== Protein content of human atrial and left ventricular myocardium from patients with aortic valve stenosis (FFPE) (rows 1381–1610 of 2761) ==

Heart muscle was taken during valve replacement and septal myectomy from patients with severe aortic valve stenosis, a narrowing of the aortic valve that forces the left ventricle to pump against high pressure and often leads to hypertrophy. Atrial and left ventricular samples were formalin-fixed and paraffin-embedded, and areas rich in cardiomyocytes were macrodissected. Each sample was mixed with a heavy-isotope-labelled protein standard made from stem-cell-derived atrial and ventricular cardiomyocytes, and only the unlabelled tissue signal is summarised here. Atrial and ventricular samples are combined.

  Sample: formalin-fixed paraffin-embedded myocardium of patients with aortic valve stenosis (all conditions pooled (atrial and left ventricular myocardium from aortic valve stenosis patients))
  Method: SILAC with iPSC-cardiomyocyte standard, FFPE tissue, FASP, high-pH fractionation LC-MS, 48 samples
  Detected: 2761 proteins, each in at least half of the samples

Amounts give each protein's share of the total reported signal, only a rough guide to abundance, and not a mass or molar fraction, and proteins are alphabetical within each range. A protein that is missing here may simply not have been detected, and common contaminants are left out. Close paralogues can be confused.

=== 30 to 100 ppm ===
  Actin-like protein 6A (ACTL6A) [O96019]
  A disintegrin and metalloproteinase with thrombospondin motifs 19 (ADAMTS19) [Q8TE59]
  MICOS complex subunit MIC27 (APOOL) [Q6UXV4]
  ADP-ribosylation factor-like protein 2 (ARL2) [P36404]
  Argininosuccinate synthase (ASS1) [P00966]
  V-type proton ATPase 116 kDa subunit a 1 (ATP6V0A1) [Q93050]
  Brain acid soluble protein 1 (BASP1) [P80723]
  Mitotic checkpoint protein BUB3 (BUB3) [O43684]
  Cell adhesion molecule 1 (CADM1) [A0A0A0MTJ8]
  Calcium/calmodulin-dependent protein kinase type II subunit beta (CAMK2B) [Q13554]
  Adenylyl cyclase-associated protein 1 (CAP1) [Q01518]
  Calpain small subunit 1 (CAPNS1) [P04632]
  Caprin-1 (CAPRIN1) [Q14444]
  Probable cysteine--tRNA ligase, mitochondrial (CARS2) [Q9HA77]
  Leukocyte surface antigen CD47 (CD47) [Q08722]
  CD59 glycoprotein (CD59) [P13987]
  Chromodomain-helicase-DNA-binding protein 4 (CHD4) [Q14839]
  Charged multivesicular body protein 4b (CHMP4B) [Q9H444]
  Cartilage intermediate layer protein 1 (CILP) [O75339]
  Calponin-1 (CNN1) [P51911]
  COP9 signalosome complex subunit 6 (COPS6) [Q7L5N1]
  Coatomer subunit zeta-1 (COPZ1) [P61923]
  Ubiquinone biosynthesis monooxygenase COQ6, mitochondrial (COQ6) [Q9Y2Z9]
  Ubiquinone biosynthesis protein COQ9, mitochondrial (COQ9) [O75208]
  Coronin (CORO6) [J3KSS5]
  Cystatin-B (CSTB) [P04080]
  Cathepsin Z (CTSZ) [Q9UBR2]
  Spliceosome-associated protein CWC15 homolog (CWC15) [Q9P013]
  CYFIP-related Rac1 interactor B (CYRIB) [Q9NUQ9]
  ATP-dependent RNA helicase DDX19A (DDX19A) [Q9NUU7]
  DnaJ homolog subfamily A member 3, mitochondrial (DNAJA3) [Q96EY1]
  Deoxyuridine 5'-triphosphate nucleotidohydrolase, mitochondrial (DUT) [P33316]
  EH domain-containing protein 3 (EHD3) [Q9NZN3]
  Eukaryotic translation initiation factor 2 subunit 2 (EIF2S2) [P20042]
  ER membrane protein complex subunit 1 (EMC1) [Q8N766]
  ER membrane protein complex subunit 2 (EMC2) [Q15006]
  Endoplasmic reticulum aminopeptidase 1 (ERAP1) [A0A0A7E7X3]
  ERO1-like protein alpha (ERO1A) [Q96HE7]
  Mitochondrial fission 1 protein (FIS1) [Q9Y3D6]
  Protein flightless-1 homolog (FLII) [Q13045]
  Stalled ribosome sensor GCN1 (GCN1) [Q92616]
  Glutaminase kidney isoform, mitochondrial (GLS) [O94925]
  Mannose-1-phosphate guanylyltransferase catalytic subunit beta (GMPPB) [Q9Y5P6]
  Glutathione peroxidase 1 (GPX1) [P07203]
  Signal peptide peptidase (HM13) [Q8TCT9]
  Heterogeneous nuclear ribonucleoprotein D-like (HNRNPDL) [O14979]
  Histidine-rich glycoprotein (HRG) [P04196]
  Insulin-like growth factor-binding protein 5 (IGFBP5) [P24593]
  Iron-sulfur cluster assembly 2 homolog, mitochondrial (ISCA2) [Q86U28]
  Ubiquitin-like protein ISG15 (ISG15) [P05161]
  Kinesin light chain 1 (KNS2) [Q7RTQ9]
  LIM and SH3 domain protein 1 (LASP1) [Q14847]
  LIM and senescent cell antigen-like-containing domain protein (LIMS3) [A0A0J9YXC7]
  Leucine-rich repeat-containing protein 59 (LRRC59) [Q96AG4]
  Acyl-protein thioesterase 1 (LYPLA1) [O75608]
  Lysophospholipase-like protein 1 (LYPLAL1) [Q5VWZ2]
  DNA replication licensing factor MCM2 (MCM2) [P49736]
  DNA replication licensing factor MCM3 (MCM3) [P25205]
  DNA replication licensing factor MCM7 (MCM7) [P33993]
  Glutathione S-transferase 3, mitochondrial (MGST3) [O14880]
  Small ribosomal subunit protein mS31 (MRPS31) [Q92665]
  RNA-binding protein Musashi homolog 2 (MSI2) [Q96DH6]
  Microtubule-associated tumor suppressor 1 (MTUS1) [Q9ULD2]
  Metaxin-2 (MTX2) [O75431]
  Interferon-induced GTP-binding protein Mx1 (MX1) [P20591]
  Myopalladin (MYPN) [Q86TC9]
  Nuclear receptor coactivator 5 (NCOA5) [Q9HCD5]
  NADH dehydrogenase [ubiquinone] 1 beta subcomplex subunit 1 (NDUFB1) [O75438]
  Iron-sulfur cluster transfer protein NUBPL (NUBPL) [Q8TB37]
  Nucleobindin-2 (NUCB2) [P80303]
  Nuclear pore membrane glycoprotein 210 (NUP210) [Q8TEM1]
  Nuclear transport factor 2 (NUTF2) [P61970]
  Prolyl 4-hydroxylase subunit alpha-2 (P4HA2) [O15460]
  Platelet-activating factor acetylhydrolase IB subunit alpha1 (PAFAH1B3) [Q15102]
  Prefoldin subunit 2 (PFDN2) [Q9UHV9]
  Profilin (PFN2) [C9J0J7]
  Phosphatidylinositol 4-kinase alpha (PI4KA) [P42356]
  NADPH--cytochrome P450 reductase (POR) [P16435]
  Inorganic pyrophosphatase 2, mitochondrial (PPA2) [Q9H2U2]
  Protein phosphatase 3 catalytic subunit alpha (PPP3CA) [Q08209]
  Protein arginine N-methyltransferase 5 (PRMT5) [O14744]
  Polypyrimidine tract-binding protein 1 (PTBP1) [P26599]
  Inactive tyrosine-protein kinase 7 (PTK7) [Q13308]
  Tyrosine-protein phosphatase non-receptor type 1 (PTPN1) [P18031]
  Transcriptional regulator protein Pur-beta (PURB) [Q96QR8]
  Ras-related protein Rab-35 (RAB35) [Q15286]
  Ras-related protein Ral-A (RALA) [P11233]
  Ras-related protein Ral-B (RALB) [P11234]
  E3 SUMO-protein ligase RanBP2 (RANBP2) [P49792]
  RNA-binding protein 4 (RBM4/RBM4B) [Q9BWF3]
  RNA-binding protein with multiple splicing (RBPMS) [Q93062]
  Transcription factor p65 (RELA) [Q04206]
  Oligoribonuclease, mitochondrial (REXO2) [Q9Y3B8]
  Large ribosomal subunit protein eL36 (RPL36) [Q9Y3U8]
  Ribosomal protein eS27-like (RPS27L) [Q71UM5]
  Ras suppressor protein 1 (RSU1) [Q15404]
  Protein S100-A4 (S100A4) [P26447]
  Splicing factor 3A subunit 3 (SF3A3) [Q12874]
  Small glutamine-rich tetratricopeptide repeat-containing protein alpha (SGTA) [O43765]
  NAD-dependent protein deacetylase sirtuin-3, mitochondrial (SIRT3) [Q9NTG7]
  Solute carrier family 2, facilitated glucose transporter member 1 (SLC2A1) [P11166]
  Small nuclear ribonucleoprotein G (SNRPG/SNRPGP15) [P62308]
  Sorting nexin-5 (SNX5) [Q9Y5X3]
  Striated muscle preferentially expressed protein kinase (SPEG) [Q15772]
  Signal recognition particle subunit SRP68 (SRP68) [Q9UHB9]
  Serrate RNA effector molecule homolog (SRRT) [Q9BXP5]
  Serine/arginine-rich splicing factor 4 (SRSF4) [Q08170]
  SUN domain-containing protein 1 (SUN1) [O94901]
  Sulfite oxidase, mitochondrial (SUOX) [P51687]
  SYNPO protein (SYNPO) [A7MD96]
  Synaptopodin-2 (SYNPO2) [Q9UMS6]
  Nucleolysin TIAR (TIAL1) [Q01085]
  Transmembrane protein 205 (TMEM205) [Q6UW68]
  Trimethyllysine dioxygenase, mitochondrial (TMLHE) [Q9NVH6]
  TRIO and F-actin-binding protein (TRIOBP) [Q9H2D6]
  TSC22 domain family protein 1 (TSC22D1) [Q15714]
  Thiosulfate:glutathione sulfurtransferase (TSTD1) [Q8NFU3]
  Splicing factor U2AF 35 kDa subunit (U2AF1) [Q01081]
  Ubiquitin-conjugating enzyme E2 K (UBE2K) [P61086]
  Ubiquitin carboxyl-terminal hydrolase 7 (USP7) [Q93009]
  Intermembrane lipid transfer protein VPS13C (VPS13C) [Q709C8]

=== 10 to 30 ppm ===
  Palmitoyl-protein thioesterase ABHD10, mitochondrial (ABHD10) [Q9NUJ1]
  Acetyl-coenzyme A synthetase, cytoplasmic (ACSS2) [Q9NR19]
  All-trans-retinol dehydrogenase [NAD(+)] ADH1B (ADH1B/ADH1A) [P00325]
  Actin-related protein 2/3 complex subunit 3 (ARPC3) [O15145]
  Argininosuccinate lyase (ASL) [P04424]
  Sodium/potassium-transporting ATPase subunit beta-2 (ATP1B2) [P14415]
  Cell surface glycoprotein MUC18 (B2R642)
  Carboxypeptidase (B3KW79)
  Barrier-to-autointegration factor (BANF1) [O75531]
  Calcyclin-binding protein (CACYBP) [Q9HB71]
  Multifunctional protein CAD (CAD) [P27708]
  Caveolae-associated protein 3 (CAVIN3) [Q969G5]
  Chromobox protein homolog 1 (CBX1) [P83916]
  Coiled-coil domain-containing protein 6 (CCDC6) [Q16204]
  Complement factor B (CFB) [P00751]
  COP9 signalosome complex subunit 2 (COPS2) [P61201]
  Oxygen-dependent coproporphyrinogen-III oxidase, mitochondrial (CPOX) [P36551]
  Cold shock domain-containing protein E1 (CSDE1) [O75534]
  C-terminal-binding protein 1 (CTBP1) [Q13363]
  Uncharacterized protein DKFZp686N08224 (DKFZp686N08224) [Q6MZY5]
  DnaJ homolog subfamily B member 11 (DNAJB11) [Q9UBS4]
  DnaJ homolog subfamily C member 3 (DNAJC3) [Q13217]
  5-hydroxymethyl-dUMP N-hydrolase (DNPH1) [O43598]
  Protein DPCD (DPCD) [Q9BVM2]
  Enhancer of mRNA-decapping protein 4 (EDC4) [Q6P2E9]
  Eukaryotic translation elongation factor 1 epsilon-1 (EEF1E1) [O43324]
  Eukaryotic translation initiation factor 3 subunit D (EIF3D) [O15371]
  Eukaryotic translation initiation factor 3 subunit I (EIF3I) [Q13347]
  Eukaryotic translation initiation factor 3 subunit J (EIF3J) [O75822]
  Eukaryotic translation initiation factor 4H (EIF4H) [Q15056]
  Eukaryotic translation initiation factor 5 (EIF5) [P55010]
  NADPH:adrenodoxin oxidoreductase, mitochondrial (FDXR) [P22570]
  Flap endonuclease 1 (FEN1) [P39748]
  Peptidyl-prolyl cis-trans isomerase FKBP8 (FKBP8) [Q14318]
  Fructosamine-3-kinase (FN3K) [Q9H479]
  Ferritin light chain (FTL) [P02792]
  FUN14 domain-containing protein 2 (FUNDC2) [Q9BWH2]
  Guanidinoacetate N-methyltransferase (GAMT) [Q14353]
  Glutaredoxin-related protein 5, mitochondrial (GLRX5) [Q86SX6]
  Golgi integral membrane protein 4 (GOLIM4) [O00461]
  Phospholipid hydroperoxide glutathione peroxidase GPX4 (GPX4) [P36969]
  Heme-binding protein 1 (HEBP1) [Q9NRV9]
  Inosine-5'-monophosphate dehydrogenase 2 (IMPDH2) [P12268]
  Inositol-3-phosphate synthase 1 (ISYNA1) [Q9NPH2]
  Integrin beta-1-binding protein 2 (ITGB1BP2) [Q9UKP3]
  LEM domain-containing protein 2 (LEMD2) [Q8NC56]
  Alpha-2-macroglobulin receptor-associated protein (LRPAP1) [P30533]
  U6 snRNA-associated Sm-like protein LSm4 (LSM4) [Q9Y4Z0]
  Melanoma-associated antigen D2 (MAGED2) [Q9UNF1]
  Protein mago nashi homolog (MAGOH) [P61326]
  Microtubule-associated protein RP/EB family member 2 (MAPRE2) [Q15555]
  Methionine adenosyltransferase 2 subunit beta (MAT2B) [Q9NZL9]
  Protein MIX23 (MIX23) [Q4VC31]
  Mannose-6-phosphate isomerase (MPI) [P34949]
  Large ribosomal subunit protein uL11m (MRPL11) [Q9Y3B7]
  Large ribosomal subunit protein uL24m (MRPL24) [Q96A35]
  Small ribosomal subunit protein uS7m (MRPS7) [Q9Y2R9]
  Serine/threonine-protein kinase mTOR (MTOR) [P42345]
  HBV PreS1-transactivated protein 1 (MXRA7) [Q6ZR64]
  Alpha-N-acetylgalactosaminidase (NAGA) [P17050]
  NADH dehydrogenase [ubiquinone] 1 alpha subcomplex assembly factor 3 (NDUFAF3) [Q9BU61]
  BOS complex subunit NOMO1 (NOMO1) [Q15155]
  5'(3')-deoxyribonucleotidase, cytosolic type (NT5C) [Q8TCD5]
  Diphosphoinositol polyphosphate phosphohydrolase 2 (NUDT4) [Q9NZJ9]
  Obg-like ATPase 1 (OLA1) [Q9NTK5]
  [Pyruvate dehydrogenase [acetyl-transferring]]-phosphatase 1, mitochondrial (PDP1) [Q9P0J1]
  Pyruvate dehydrogenase phosphatase regulatory subunit, mitochondrial (PDPR) [Q8NCN5]
  Presequence protease, mitochondrial (PITRM1) [Q5JRX3]
  5'-3' exonuclease PLD3 (PLD3) [Q8IV08]
  DNA-directed RNA polymerases I, II, and III subunit RPABC3 (POLR2H) [P52434]
  Serine/threonine-protein phosphatase 5 (PPP5C) [P53041]
  5'-AMP-activated protein kinase subunit gamma-1 (PRKAG1) [P54619]
  Vitamin K-dependent protein S (PROS1) [P07225]
  Prostaglandin reductase 2 (PTGR2) [Q8N8N7]
  Transcriptional activator protein Pur-alpha (PURA) [Q00577]
  Histone-binding protein RBBP7 (RBBP7) [Q16576]
  RNA-binding protein 12 (RBM12) [Q9NTZ6]
  Rho-associated protein kinase 1 (ROCK1) [Q13464]
  Small ribosomal subunit protein uS19 (RPS15) [P62841]
  Ribosome maturation protein SBDS (SBDS) [Q9Y3A5]
  Secretory carrier-associated membrane protein 1 (SCAMP1) [O15126]
  Protein transport protein Sec61 subunit alpha isoform 2 (SEC61A2) [Q9H9S3]
  Signal-induced proliferation-associated 1-like protein 2 (SIPA1L2) [Q9P2F8]
  Tyrosine-protein phosphatase non-receptor type substrate 1 (SIRPA/SIRPB1) [P78324]
  S-phase kinase-associated protein 1 (SKP1) [P63208]
  Choline transporter-like protein 2 (SLC44A2) [Q8IWA5]
  SRA stem-loop-interacting RNA-binding protein, mitochondrial (SLIRP) [Q9GZT3]
  Signal peptidase complex subunit 2 (SPCS2) [Q15005]
  Signal recognition particle receptor subunit beta (SRPRB) [Q9Y5M8]
  Serine/arginine-rich splicing factor 10 (SRSF10) [O75494]
  Nesprin-1 (SYNE1) [Q8NF91]
  Translational activator of cytochrome c oxidase 1 (TACO1) [Q9BSH4]
  Tubulin-specific chaperone D (TBCD) [Q9BTW9]
  Thyroid hormone receptor-associated protein 3 (THRAP3) [Q9Y2W1]
  Mitochondrial import inner membrane translocase subunit Tim13 (TIMM13) [Q9Y5L4]
  Mitochondrial import inner membrane translocase subunit TIM50 (TIMM50) [Q3ZCQ8]
  Transmembrane emp24 domain-containing protein 2 (TMED2) [Q15363]
  Transmembrane emp24 domain-containing protein 7 (TMED7) [Q9Y3B3]
  TSC22 domain family protein 2 (TSC22D2) [O75157]
  Transthyretin (TTR) [P02766]
  Thioredoxin domain-containing protein 17 (TXNDC17) [Q9BRA2]
  Splicing factor U2AF 65 kDa subunit (U2AF2) [P26368]
  Ubiquilin-2 (UBQLN2) [Q9UHD9]
  Ubiquitin carboxyl-terminal hydrolase isozyme L3 (UCHL3) [P15374]
  Ubiquitin-fold modifier 1 (UFM1) [P61960]
  Regulator of nonsense transcripts 1 (UPF1) [Q92900]
  Protein VAC14 homolog (VAC14) [Q08AM6]
  Vacuolar protein-sorting-associated protein 25 (VPS25) [Q9BRG1]
  WD repeat-containing protein 5 (WDR5) [P61964]